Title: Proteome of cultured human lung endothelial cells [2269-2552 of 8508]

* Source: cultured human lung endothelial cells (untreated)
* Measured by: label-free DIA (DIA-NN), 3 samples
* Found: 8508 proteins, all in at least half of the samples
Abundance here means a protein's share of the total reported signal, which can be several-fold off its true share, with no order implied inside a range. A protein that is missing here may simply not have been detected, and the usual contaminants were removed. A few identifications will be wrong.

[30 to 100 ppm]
Gene	Accession	Protein name
AAK1	Q2M2I8	AP2-associated protein kinase 1
ABCC1	P33527	Multidrug resistance-associated protein 1
ABI1	Q8IZP0	Abl interactor 1
ABLIM1	O14639	Actin-binding LIM protein 1
ACOT13	Q9NPJ3	Acyl-coenzyme A thioesterase 13
ADPGK	Q9BRR6	ADP-dependent glucokinase
AFG3L2	Q9Y4W6	Mitochondrial inner membrane m-AAA protease component AFG3L2
AGO2	Q9UKV8	Protein argonaute-2
AK4	P27144	Adenylate kinase 4, mitochondrial
AKT1S1	Q96B36	Proline-rich AKT1 substrate 1
ALCAM	Q13740	CD166 antigen
ALDH1A2	O94788	Retinal dehydrogenase 2
ARAP1	Q96P48	Arf-GAP with Rho-GAP domain, ANK repeat and PH domain-containing protein 1
ARHGAP29	Q52LW3	Rho GTPase-activating protein 29
ARL6IP6	Q8N6S5	ADP-ribosylation factor-like protein 6-interacting protein 6
ARPC1A	Q92747	Actin-related protein 2/3 complex subunit 1A
ATG3	Q9NT62	Ubiquitin-like-conjugating enzyme ATG3
ATM	Q13315	Serine-protein kinase ATM
ATP1B1	P05026	Sodium/potassium-transporting ATPase subunit beta-1
ATP6V0A1	Q93050	V-type proton ATPase 116 kDa subunit a 1
ATP6V1H	Q9UI12	V-type proton ATPase subunit H
BCL10	O95999	B-cell lymphoma/leukemia 10
BCL2L13	Q9BXK5	Bcl-2-like protein 13
BICD2	Q8TD16	Protein bicaudal D homolog 2
BMS1	Q14692	Ribosome biogenesis protein BMS1 homolog
BRK1	Q8WUW1	Protein BRICK1
C11orf54	Q9H0W9	Ester hydrolase C11orf54
C12orf57	Q99622	Protein C10
CALCRL	Q16602	Calcitonin gene-related peptide type 1 receptor
CARS2	Q9HA77	Probable cysteine--tRNA ligase, mitochondrial
CCDC93	Q567U6	Coiled-coil domain-containing protein 93
CDC42BPB	Q9Y5S2	Serine/threonine-protein kinase MRCK beta
CETN2	P41208	Centrin-2
CFAP20	Q9Y6A4	Cilia- and flagella-associated protein 20
CGNL1	Q0VF96	Cingulin-like protein 1
CHP1	Q99653	Calcineurin B homologous protein 1
CLIP2	Q9UDT6	CAP-Gly domain-containing linker protein 2
CNOT2	Q9NZN8	CCR4-NOT transcription complex subunit 2
CNOT3	O75175	CCR4-NOT transcription complex subunit 3
CNPY4	Q8N129	Protein canopy homolog 4
CNTNAP3B/CNTNAP3	Q96NU0	Contactin-associated protein-like 3B
COA4	Q9NYJ1	Cytochrome c oxidase assembly factor 4 homolog, mitochondrial
COL12A1	Q99715	Collagen alpha-1(XII) chain
CRAT	P43155	Carnitine O-acetyltransferase
CSNK2A2	P19784	Casein kinase II subunit alpha'
CST3	P01034	Cystatin-C
DCTN4	Q9UJW0	Dynactin subunit 4
DDI2	Q5TDH0	Protein DDI1 homolog 2
DDX27	Q96GQ7	Probable ATP-dependent RNA helicase DDX27
DERA	Q9Y315	Deoxyribose-phosphate aldolase
DFFA	O00273	DNA fragmentation factor subunit alpha
DGKA	P23743	Diacylglycerol kinase alpha
DHCR7	Q9UBM7	7-dehydrocholesterol reductase
DHX30	Q7L2E3	ATP-dependent RNA helicase DHX30
DIAPH2	O60879	Protein diaphanous homolog 2
DKK3	Q9UBP4	Dickkopf-related protein 3
DNAJC1	Q96KC8	DnaJ homolog subfamily C member 1
DNAJC7	Q99615	DnaJ homolog subfamily C member 7
DNAJC9	Q8WXX5	DnaJ homolog subfamily C member 9
DOCK6	Q96HP0	Dedicator of cytokinesis protein 6
DOCK7	Q96N67	Dedicator of cytokinesis protein 7
DPP4	P27487	Dipeptidyl peptidase 4
DPY30	Q9C005	Protein dpy-30 homolog
DST	Q03001	Dystonin
DUSP3	P51452	Dual specificity protein phosphatase 3
DYNLT1	P63172	Dynein light chain Tctex-type 1
EGLN1	Q9GZT9	Egl nine homolog 1
EIF2AK2	P19525	Interferon-induced, double-stranded RNA-activated protein kinase
EIF2B2	P49770	Translation initiation factor eIF2B subunit beta
EIF2B4	Q9UI10	Translation initiation factor eIF2B subunit delta
EIF2B5	Q13144	Translation initiation factor eIF2B subunit epsilon
EIF3M	Q7L2H7	Eukaryotic translation initiation factor 3 subunit M
EMC1	Q8N766	ER membrane protein complex subunit 1
EMC4	Q5J8M3	ER membrane protein complex subunit 4
EMC8	O43402	ER membrane protein complex subunit 8
EMP3	P54852	Epithelial membrane protein 3
ENOSF1	Q7L5Y1	Mitochondrial enolase superfamily member 1
EOGT	Q5NDL2	EGF domain-specific O-linked N-acetylglucosamine transferase
EPN1	Q9Y6I3	Epsin-1
EPS15	P42566	Epidermal growth factor receptor substrate 15
ERG	P11308	Transcriptional regulator ERG
ERI3	O43414	ERI1 exoribonuclease 3
EXOC8	Q8IYI6	Exocyst complex component 8
FAHD2B/FAHD2A	Q6P2I3	Oxaloacetate tautomerase FAHD2B, mitochondrial
FAM241A	Q8N8J7	Uncharacterized protein FAM241A
FAM3C	Q92520	Protein FAM3C
FAM98B	Q52LJ0	Protein FAM98B
FGD5	Q6ZNL6	FYVE, RhoGEF and PH domain-containing protein 5
FKBP14	Q9NWM8	Peptidyl-prolyl cis-trans isomerase FKBP14
FMNL3	Q8IVF7	Formin-like protein 3
FRMD8	Q9BZ67	FERM domain-containing protein 8
FRYL	O94915	Protein furry homolog-like
FSTL1	Q12841	Follistatin-related protein 1
GBF1	Q92538	Golgi-specific brefeldin A-resistance guanine nucleotide exchange factor 1
GBP2	P32456	Guanylate-binding protein 2
GCAT	O75600	2-amino-3-ketobutyrate coenzyme A ligase, mitochondrial
GIGYF2	Q6Y7W6	GRB10-interacting GYF protein 2
GIPC1	O14908	PDZ domain-containing protein GIPC1
GLMP	Q8WWB7	Glycosylated lysosomal membrane protein
GLRX5	Q86SX6	Glutaredoxin-related protein 5, mitochondrial
GMPR2	Q9P2T1	GMP reductase 2
GNPNAT1	Q96EK6	Glucosamine 6-phosphate N-acetyltransferase
GOLPH3L	Q9H4A5	Golgi phosphoprotein 3-like
GSTT1	P30711	Glutathione S-transferase theta-1
GSTT2/GSTT2B	P0CG29	Glutathione S-transferase theta-2
GUF1	Q8N442	Translation factor GUF1, mitochondrial
HEATR1	Q9H583	HEAT repeat-containing protein 1
HIBADH	P31937	3-hydroxyisobutyrate dehydrogenase, mitochondrial
HIKESHI	Q53FT3	Protein Hikeshi
HINT2	Q9BX68	Adenosine 5'-monophosphoramidase HINT2
HS1BP3	Q53T59	HCLS1-binding protein 3
HSDL2	Q6YN16	Hydroxysteroid dehydrogenase-like protein 2
IBA57	Q5T440	Iron-sulfur cluster assembly factor IBA57, mitochondrial
ICAM1	P05362	Intercellular adhesion molecule 1
ILKAP	Q9H0C8	Integrin-linked kinase-associated serine/threonine phosphatase 2C
KDSR	Q06136	3-ketodihydrosphingosine reductase
KRT19	P08727	Keratin, type I cytoskeletal 19
LDAH	Q9H6V9	Lipid droplet-associated hydrolase
LNPEP	Q9UIQ6	Leucyl-cystinyl aminopeptidase
LRRC17	Q8N6Y2	Leucine-rich repeat-containing protein 17
LRRC57	Q8N9N7	Leucine-rich repeat-containing protein 57
LSM1	O15116	U6 snRNA-associated Sm-like protein LSm1
LUC7L3	O95232	Luc7-like protein 3
MAN2B2	Q9Y2E5	Epididymis-specific alpha-mannosidase
MAP2K2	P36507	Dual specificity mitogen-activated protein kinase kinase 2
MAP7D1	Q3KQU3	MAP7 domain-containing protein 1
MAPK14	Q16539	Mitogen-activated protein kinase 14
MARVELD1	Q9BSK0	MARVEL domain-containing protein 1
MCRIP1	C9JLW8	Mapk-regulated corepressor-interacting protein 1
MESD	Q14696	LRP chaperone MESD
MICOS13	Q5XKP0	MICOS complex subunit MIC13
MIX23	Q4VC31	Protein MIX23
MMP2	P08253	72 kDa type IV collagenase
MRPL1	Q9BYD6	Large ribosomal subunit protein uL1m
MRPL16	Q9NX20	Large ribosomal subunit protein uL16m
MRPL21	Q7Z2W9	Large ribosomal subunit protein bL21m
MRPL23	Q16540	Large ribosomal subunit protein uL23m
MRPL46	Q9H2W6	Large ribosomal subunit protein mL46
MRPL55	Q7Z7F7	Large ribosomal subunit protein mL55
MRPL58	Q14197	Large ribosomal subunit protein mL62
MRPS10	P82664	Small ribosomal subunit protein uS10m
MRPS2	Q9Y399	Small ribosomal subunit protein uS2m
MRPS22	P82650	Small ribosomal subunit protein mS22
MRPS25	P82663	Small ribosomal subunit protein mS25
MRPS7	Q9Y2R9	Small ribosomal subunit protein uS7m
MT-ND1	P03886	NADH-ubiquinone oxidoreductase chain 1
MTMR6	Q9Y217	Phosphatidylinositol-3,5-bisphosphate 3-phosphatase MTMR6
MTOR	P42345	Serine/threonine-protein kinase mTOR
MTR	Q99707	Methionine synthase
MYO1E	Q12965	Unconventional myosin-Ie
MYO5B/MYO5A	Q9ULV0	Unconventional myosin-Vb
NAPG	Q99747	Gamma-soluble NSF attachment protein
NCAPD2	Q15021	Condensin complex subunit 1
NDUFS6	O75380	NADH dehydrogenase [ubiquinone] iron-sulfur protein 6, mitochondrial
NEMF	O60524	Ribosome quality control complex subunit NEMF
NHSL2	Q5HYW2	NHS-like protein 2
NIPSNAP3A	Q9UFN0	Protein NipSnap homolog 3A
NLN	Q9BYT8	Neurolysin, mitochondrial
NOB1	Q9ULX3	RNA-binding protein NOB1
NOP16	Q9Y3C1	Nucleolar protein 16
NOSIP	Q9Y314	Nitric oxide synthase-interacting protein
NPEPL1	Q8NDH3	Probable aminopeptidase NPEPL1
NUP107	P57740	Nuclear pore complex protein Nup107
NUP133	Q8WUM0	Nuclear pore complex protein Nup133
NUP155	O75694	Nuclear pore complex protein Nup155
NUP54	Q7Z3B4	Nucleoporin p54
OGFR	Q9NZT2	Opioid growth factor receptor
OSBPL8	Q9BZF1	Oxysterol-binding protein-related protein 8
P2RX4	Q99571	P2X purinoceptor 4
PACC1	Q9H813	Proton-activated chloride channel
PALLD	Q8WX93	Palladin
PAWR	Q96IZ0	PRKC apoptosis WT1 regulator protein
PCCA	P05165	Propionyl-CoA carboxylase alpha chain, mitochondrial
PDLIM3	Q53GG5	PDZ and LIM domain protein 3
PHF5A	Q7RTV0	PHD finger-like domain-containing protein 5A
PKIG	Q9Y2B9	cAMP-dependent protein kinase inhibitor gamma
PLAA	Q9Y263	Phospholipase A-2-activating protein
PLPP3	O14495	Phospholipid phosphatase 3
PMPCA	Q10713	Mitochondrial-processing peptidase subunit alpha
PNPT1	Q8TCS8	Polyribonucleotide nucleotidyltransferase 1, mitochondrial
POFUT2	Q9Y2G5	GDP-fucose protein O-fucosyltransferase 2
POLR2E	P19388	DNA-directed RNA polymerases I, II, and III subunit RPABC1
POP1	Q99575	Ribonucleases P/MRP protein subunit POP1
PPP6C	O00743	Serine/threonine-protein phosphatase 6 catalytic subunit
PPP6R3	Q5H9R7	Serine/threonine-protein phosphatase 6 regulatory subunit 3
PRKAR2B	P31323	cAMP-dependent protein kinase type II-beta regulatory subunit
PRKCA	P17252	Protein kinase C alpha type
PRPF4	O43172	U4/U6 small nuclear ribonucleoprotein Prp4
PSIP1	O75475	PC4 and SFRS1-interacting protein
PSMG1	O95456	Proteasome assembly chaperone 1
PSPH	P78330	Phosphoserine phosphatase
PTDSS2	Q9BVG9	Phosphatidylserine synthase 2
PTGES2	Q9H7Z7	Prostaglandin E synthase 2
PWP1	Q13610	Periodic tryptophan protein 1 homolog
QSOX2	Q6ZRP7	Sulfhydryl oxidase 2
QTRT1	Q9BXR0	Queuine tRNA-ribosyltransferase catalytic subunit 1
RAB33B	Q9H082	Ras-related protein Rab-33B
RAB3GAP2	Q9H2M9	Rab3 GTPase-activating protein non-catalytic subunit
RAB8B	Q92930	Ras-related protein Rab-8B
RABGGTB	P53611	Geranylgeranyl transferase type-2 subunit beta
RAE1	P78406	mRNA export factor RAE1
RALGAPB	Q86X10	Ral GTPase-activating protein subunit beta
RANBP3	Q9H6Z4	Ran-binding protein 3
RBMS2	Q15434	RNA-binding motif, single-stranded-interacting protein 2
RDH11	Q8TC12	Retinol dehydrogenase 11
REL	Q04864	Proto-oncogene c-Rel
RETREG3	Q86VR2	Reticulophagy regulator 3
RETSAT	Q6NUM9	All-trans-retinol 13,14-reductase
RFK	Q969G6	Riboflavin kinase
RHEB	Q15382	GTP-binding protein Rheb
RP2	O75695	Protein XRP2
RPA3	P35244	Replication protein A 14 kDa subunit
RPP30	P78346	Ribonuclease P protein subunit p30
RRP1	P56182	Ribosomal RNA processing protein 1 homolog A
RRP12	Q5JTH9	RRP12-like protein
RRP9	O43818	U3 small nucleolar RNA-interacting protein 2
S1PR1	P21453	Sphingosine 1-phosphate receptor 1
SAFB2	Q14151	Scaffold attachment factor B2
SART1	O43290	U4/U6.U5 tri-snRNP-associated protein 1
SCAMP1	O15126	Secretory carrier-associated membrane protein 1
SCYL1	Q96KG9	N-terminal kinase-like protein
SDF4	Q9BRK5	45 kDa calcium-binding protein
SEC24B	O95487	Protein transport protein Sec24B
SELENOH	Q8IZQ5	Selenoprotein H
SELENON	Q9NZV5	Selenoprotein N
SEPTIN10	Q9P0V9	Septin-10
SEPTIN8	Q92599	Septin-8
SF3B4	Q15427	Splicing factor 3B subunit 4
SH3BGRL2	Q9UJC5	SH3 domain-binding glutamic acid-rich-like protein 2
SH3GLB2	Q9NR46	Endophilin-B2
SHOC2	Q9UQ13	Leucine-rich repeat protein SHOC-2
SIRPA	P78324	Tyrosine-protein phosphatase non-receptor type substrate 1
SKIC2	Q15477	Superkiller complex protein 2
SLC17A5	Q9NRA2	Sialin
SLC25A10	Q9UBX3	Mitochondrial dicarboxylate carrier
SLC25A13	Q9UJS0	Electrogenic aspartate/glutamate antiporter SLC25A13, mitochondrial
SLC29A1	Q99808	Equilibrative nucleoside transporter 1
SLC35B2	Q8TB61	Adenosine 3'-phospho 5'-phosphosulfate transporter 1
SLFN5	Q08AF3	Schlafen family member 5
SMARCA5	O60264	SWI/SNF-related matrix-associated actin-dependent regulator of chromatin subfamily A member 5
SPTBN2	O15020	Spectrin beta chain, non-erythrocytic 2
SQSTM1	Q13501	Sequestosome-1
SRP54	P61011	Signal recognition particle subunit SRP54
STRN	O43815	Striatin
SUOX	P51687	Sulfite oxidase, mitochondrial
SYNJ2BP	P57105	Synaptojanin-2-binding protein
TACC1	O75410	Transforming acidic coiled-coil-containing protein 1
TANC1	Q9C0D5	Protein TANC1
TBC1D9B	Q66K14	TBC1 domain family member 9B
TCEA1	P23193	Transcription elongation factor A protein 1
TCOF1	Q13428	Treacle protein
TFPI	P10646	Tissue factor pathway inhibitor
THEM6	Q8WUY1	Protein THEM6
THUMPD1	Q9NXG2	THUMP domain-containing protein 1
TIMM50	Q3ZCQ8	Mitochondrial import inner membrane translocase subunit TIM50
TMBIM6	P55061	Bax inhibitor 1
TMED1	Q13445	Transmembrane emp24 domain-containing protein 1
TMED3	Q9Y3Q3	Transmembrane emp24 domain-containing protein 3
TMED7	Q9Y3B3	Transmembrane emp24 domain-containing protein 7
TMEM126A	Q9H061	Transmembrane protein 126A
TMEM263	Q8WUH6	Transmembrane protein 263
TOP2B	Q02880	DNA topoisomerase 2-beta
TRAM1	Q15629	Translocating chain-associated membrane protein 1
TRIP6	Q15654	Thyroid receptor-interacting protein 6
TRMT10C	Q7L0Y3	tRNA methyltransferase 10 homolog C
TTC38	Q5R3I4	Tetratricopeptide repeat protein 38
TUT4	Q5TAX3	Terminal uridylyltransferase 4
U2SURP	O15042	U2 snRNP-associated SURP motif-containing protein
UBE2A	P49459	Ubiquitin-conjugating enzyme E2 A
UBE2G2	P60604	Ubiquitin-conjugating enzyme E2 G2
UBE2R2	Q712K3	Ubiquitin-conjugating enzyme E2 R2
UMPS	P11172	Uridine 5'-monophosphate synthase
URM1	Q9BTM9	Ubiquitin-related modifier 1
VAC14	Q08AM6	Protein VAC14 homolog
VTI1B	Q9UEU0	Vesicle transport through interaction with t-SNAREs homolog 1B
VWA5A	O00534	von Willebrand factor A domain-containing protein 5A
WASH3P/WASH2P	C4AMC7	Putative WAS protein family homolog 3
WBP11	Q9Y2W2	WW domain-binding protein 11
WBP2	Q969T9	WW domain-binding protein 2
XRCC1	P18887	DNA repair protein XRCC1
XXYLT1	Q8NBI6	Xyloside xylosyltransferase 1
YARS2	Q9Y2Z4	Tyrosine--tRNA ligase, mitochondrial
ZC3H15	Q8WU90	Zinc finger CCCH domain-containing protein 15
ZNF428	Q96B54	Zinc finger protein 428